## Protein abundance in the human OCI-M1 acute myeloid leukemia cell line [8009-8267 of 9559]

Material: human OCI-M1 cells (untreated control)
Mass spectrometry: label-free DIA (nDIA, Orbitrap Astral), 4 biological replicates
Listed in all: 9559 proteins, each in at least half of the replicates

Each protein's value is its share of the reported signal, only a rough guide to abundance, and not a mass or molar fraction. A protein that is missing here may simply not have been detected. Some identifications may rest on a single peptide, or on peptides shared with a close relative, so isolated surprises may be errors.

gene	accession	abundance (ppm)	found_in
ZNF3	P17036	3.7	4/4
TEKT4	Q8WW24	3.7	4/4
NUDT18	Q6ZVK8	3.7	4/4
CFAP46	Q8IYW2	3.7	3/4
ABCD4	O14678	3.7	4/4
SBF2	Q86WG5	3.7	4/4
SYTL1	Q8IYJ3	3.7	4/4
TDG	Q13569	3.7	4/4
MLH3	Q9UHC1	3.7	4/4
FMN1	Q68DA7	3.7	4/4
DLX3	O60479	3.7	4/4
LAIR1	Q6GTX8	3.7	4/4
BTN3A2	P78410	3.7	4/4
PEX7	O00628	3.7	4/4
ARL4A	P40617	3.7	4/4
PHETA1	Q8N4B1	3.7	4/4
POLI	Q9UNA4	3.7	4/4
SFT2D3	Q587I9	3.7	4/4
SLF2	Q8IX21	3.7	4/4
RNF121	Q9H920	3.7	4/4
MCM8	Q9UJA3	3.7	4/4
ZNF670	Q9BS34	3.7	4/4
RNF170	Q96K19	3.7	4/4
TRIM58	Q8NG06	3.7	4/4
GDF11	O95390	3.7	4/4
TRAF1	Q13077	3.7	4/4
ZBTB39	O15060	3.7	4/4
SLC25A33	Q9BSK2	3.7	4/4
SPA17	Q15506	3.7	4/4
SEMA4B	Q9NPR2	3.7	4/4
DTWD2	Q8NBA8	3.7	4/4
RAD54L	Q92698	3.7	4/4
SINHCAF	Q9NP50	3.7	4/4
ZDHHC16	Q969W1	3.7	4/4
RAD51B	O15315	3.7	4/4
FOSL2	P15408	3.7	4/4
DGLUCY	Q7Z3D6	3.7	4/4
EPSTI1	Q96J88	3.7	4/4
SARG	Q9BW04	3.6	4/4
UPP2	O95045	3.6	4/4
ADAMTS1	Q9UHI8	3.6	4/4
ODC1	P11926	3.6	4/4
FAM222B	Q8WU58	3.6	4/4
ZNF516	Q92618	3.6	4/4
MAST3	O60307	3.6	4/4
IFT22	Q9H7X7	3.6	4/4
ZNF445	P59923	3.6	4/4
EFNB1	P98172	3.6	4/4
WSB1	Q9Y6I7	3.6	4/4
SH2D2A	Q9NP31	3.6	4/4
CEP128	Q6ZU80	3.6	4/4
SMPD2	O60906	3.6	4/4
DMWD	Q09019	3.6	4/4
C15orf39	Q6ZRI6	3.6	4/4
NKIRAS1	Q9NYS0	3.6	4/4
MAP2K5	Q13163	3.6	4/4
MAGI3	Q5TCQ9	3.6	4/4
IRX1	P78414	3.6	4/4
B3GALNT2	Q8NCR0	3.6	4/4
KLHL26	Q53HC5	3.6	4/4
GBA3	Q9H227	3.6	4/4
FBXO33	Q7Z6M2	3.6	4/4
AREL1	O15033	3.6	4/4
ZNF878	C9JN71	3.6	4/4
PGAP6	Q9HCN3	3.6	4/4
TEN1	Q86WV5	3.6	4/4
PRDM11	Q9NQV5	3.6	4/4
CMTM7	Q96FZ5	3.6	4/4
IFT81	Q8WYA0	3.6	4/4
LMF1	Q96S06	3.6	4/4
OGG1	O15527	3.6	4/4
ATXN7	O15265	3.5	4/4
FAM111B	Q6SJ93	3.5	4/4
TASP1	Q9H6P5	3.5	4/4
BHLHE40	O14503	3.5	4/4
CR2	P20023	3.5	4/4
ZNF280B	Q86YH2	3.5	4/4
ANKRD40	Q6AI12	3.5	4/4
ZNF14	P17017	3.5	4/4
PHACTR2	O75167	3.5	4/4
ZDHHC14	Q8IZN3	3.5	4/4
EVI2B	P34910	3.5	4/4
CLEC11A	Q9Y240	3.5	4/4
KHK	P50053	3.5	4/4
TBC1D31	Q96DN5	3.5	4/4
PABIR2	Q7Z309	3.5	4/4
RBM41	Q96IZ5	3.5	4/4
SRSF8	Q9BRL6	3.5	4/4
RASA4B	C9J798	3.5	4/4
COMTD1	Q86VU5	3.5	4/4
CEP63	Q96MT8	3.5	4/4
PET117	Q6UWS5	3.5	4/4
ZNF91	Q05481	3.5	4/4
SYT11	Q9BT88	3.5	4/4
REST	Q13127	3.5	4/4
CYB561A3	Q8NBI2	3.5	4/4
CERCAM	Q5T4B2	3.5	4/4
POLR3GL	Q9BT43	3.5	4/4
MAGEB6B	A0A0J9YX57	3.5	4/4
MLC1	Q15049	3.5	4/4
ZC3H3	Q8IXZ2	3.5	4/4
DNAH8	Q96JB1	3.5	3/4
GZF1	Q9H116	3.5	4/4
ANKRD49	Q8WVL7	3.5	4/4
SLC29A3	Q9BZD2	3.5	4/4
FGF13	Q92913	3.5	4/4
CXCL8	P10145	3.5	4/4
SLC25A30	Q5SVS4	3.5	4/4
SLC35A1	P78382	3.5	4/4
RBM43	Q6ZSC3	3.5	3/4
GNPTAB	Q3T906	3.5	4/4
SIRPB1	O00241	3.5	4/4
P2RX4	Q99571	3.5	4/4
P4HTM	Q9NXG6	3.5	4/4
BRF2	Q9HAW0	3.5	4/4
MICA	Q29983	3.5	4/4
CXADR	P78310	3.4	4/4
CSF2RB	P32927	3.4	4/4
KBTBD6	Q86V97	3.4	4/4
PLEKHJ1	Q9NW61	3.4	4/4
BAHD1	Q8TBE0	3.4	4/4
SERGEF	Q9UGK8	3.4	4/4
POLQ	O75417	3.4	4/4
NRGN	Q92686	3.4	4/4
RAP1GAP2	Q684P5	3.4	4/4
HERPUD1	Q15011	3.4	4/4
ZSCAN18	Q8TBC5	3.4	4/4
F10	P00742	3.4	4/4
FSD1L	Q9BXM9	3.4	4/4
KLHL36	Q8N4N3	3.4	4/4
ZSCAN26	Q16670	3.4	4/4
PPP2R3A	Q06190	3.4	4/4
DAAM1	Q9Y4D1	3.4	4/4
TRAPPC14	Q8WVR3	3.4	4/4
DYNC2LI1	Q8TCX1	3.4	4/4
IDUA	P35475	3.4	4/4
SPP2	Q13103	3.4	4/4
MYH1	P12882	3.4	4/4
ZNF597	Q96LX8	3.4	4/4
TMEM51	Q9NW97	3.4	4/4
ITGB3BP	Q13352	3.4	4/4
CPNE2	Q96FN4	3.4	4/4
TMT1B	Q6UX53	3.4	4/4
ZNF675	Q8TD23	3.4	4/4
CDKN1B	P46527	3.4	4/4
VPS54	Q9P1Q0	3.4	4/4
SLC9A2	Q9UBY0	3.4	3/4
PLEKHA5	Q9HAU0	3.4	4/4
GPATCH2L	Q9NWQ4	3.4	4/4
H6PD	O95479	3.4	4/4
MPLKIP	Q8TAP9	3.4	4/4
HROB	Q8N3J3	3.4	4/4
SMIM10L1	P0DMW3	3.4	4/4
PEX2	P28328	3.4	4/4
RNF34	Q969K3	3.4	4/4
PCDH18	Q9HCL0	3.4	2/4
MOSPD3	O75425	3.4	4/4
TMCO4	Q5TGY1	3.3	4/4
ZBTB1	Q9Y2K1	3.3	4/4
OPLAH	O14841	3.3	4/4
PPP1R16A	Q96I34	3.3	4/4
MFSD9	Q8NBP5	3.3	4/4
FANCL	Q9NW38	3.3	4/4
ZMYND19	Q96E35	3.3	4/4
HEMK1	Q9Y5R4	3.3	4/4
CPEB4	Q17RY0	3.3	4/4
TICAM1	Q8IUC6	3.3	4/4
CCRL2	O00421	3.3	4/4
PUSL1	Q8N0Z8	3.3	4/4
HLA-DMA	P28067	3.3	4/4
SERPINF1	P36955	3.3	4/4
HEXD	Q8WVB3	3.3	4/4
PEMT	Q9UBM1	3.3	4/4
ZMYM6	O95789	3.3	4/4
BMP1	P13497	3.3	4/4
OGN	P20774	3.3	4/4
NR2C1	P13056	3.3	4/4
RAB3IL1	Q8TBN0	3.3	4/4
RNF216	Q9NWF9	3.3	4/4
PLAU	P00749	3.3	4/4
SLC35A3	Q9Y2D2	3.3	4/4
CLGN	O14967	3.3	4/4
APH1B	Q8WW43	3.3	4/4
H2BC18/H2BC9	Q5QNW6	3.3	4/4
ZNF791	Q3KP31	3.3	4/4
FAM204A	Q9H8W3	3.3	4/4
RCAN1	P53805	3.3	4/4
CASKIN2	Q8WXE0	3.3	4/4
FCGBP	Q9Y6R7	3.3	2/4
PLEKHA8	Q96JA3	3.3	4/4
FMNL3	Q8IVF7	3.3	4/4
DNAJC25	Q9H1X3	3.3	4/4
ROBO2	Q9HCK4	3.3	4/4
CEP120	Q8N960	3.3	4/4
AFMID	Q63HM1	3.3	4/4
MAGEH1	Q9H213	3.3	4/4
ZNRF1	Q8ND25	3.3	4/4
CD68	P34810	3.3	4/4
OBSCN	Q5VST9	3.3	4/4
ZNF566	Q969W8	3.3	4/4
JRK	O75564	3.2	4/4
CEP95	Q96GE4	3.2	4/4
GUCD1	Q96NT3	3.2	4/4
KLHL42	Q9P2K6	3.2	4/4
IRF1	P10914	3.2	4/4
DCLRE1B	Q9H816	3.2	4/4
HASPIN	Q8TF76	3.2	4/4
LPL	P06858	3.2	4/4
RAD51D	O75771	3.2	4/4
GSTM4	Q03013	3.2	4/4
ZBED4	O75132	3.2	4/4
KIF21A	Q7Z4S6	3.2	4/4
COL2A1	P02458	3.2	4/4
C1orf53	Q5VUE5	3.2	3/4
LLGL2	Q6P1M3	3.2	3/4
JTB	O76095	3.2	4/4
TIGD1	Q96MW7	3.2	4/4
ALG14	Q96F25	3.2	4/4
CTNNBIP1	Q9NSA3	3.2	4/4
ZNG1C/ZNG1E	Q5JTY5	3.2	4/4
LRRCC1	Q9C099	3.2	4/4
FOXJ2	Q9P0K8	3.2	4/4
ZNF646	O15015	3.2	4/4
KMT5A	Q9NQR1	3.2	4/4
RLIM	Q9NVW2	3.2	4/4
FBXL4	Q9UKA2	3.2	4/4
METTL8	Q9H825	3.2	4/4
ZNF653	Q96CK0	3.2	4/4
BMI1	P35226	3.2	4/4
IFNAR1	P17181	3.2	4/4
HVCN1	Q96D96	3.2	4/4
C5orf34	Q96MH7	3.2	4/4
TMEM44	Q2T9K0	3.2	4/4
ALDOB	P05062	3.2	4/4
CCDC180	Q9P1Z9	3.2	4/4
ZNF317	Q96PQ6	3.2	4/4
WDR53	Q7Z5U6	3.2	4/4
RCOR2	Q8IZ40	3.2	4/4
TRMT10B	Q6PF06	3.2	4/4
CCNQ	Q8N1B3	3.2	4/4
ZC3H10	Q96K80	3.2	4/4
REXO1	Q8N1G1	3.2	4/4
NMU	P48645	3.2	4/4
MIIP	Q5JXC2	3.2	4/4
BMPR2	Q13873	3.2	4/4
CCNE2	O96020	3.2	4/4
WDR83OS	Q9Y284	3.2	4/4
TTN	Q8WZ42	3.2	2/4
ETV3	P41162	3.2	4/4
FZR1	Q9UM11	3.2	4/4
RNF130	Q86XS8	3.2	4/4
MEX3C	Q5U5Q3	3.2	4/4
ZKSCAN3	Q9BRR0	3.2	4/4
WDR25	Q64LD2	3.2	4/4
FRMD8	Q9BZ67	3.2	4/4
CNN1	P51911	3.1	4/4
TMEM243	Q9BU79	3.1	4/4
SLC25A39	Q9BZJ4	3.1	4/4
RXYLT1	Q9Y2B1	3.1	4/4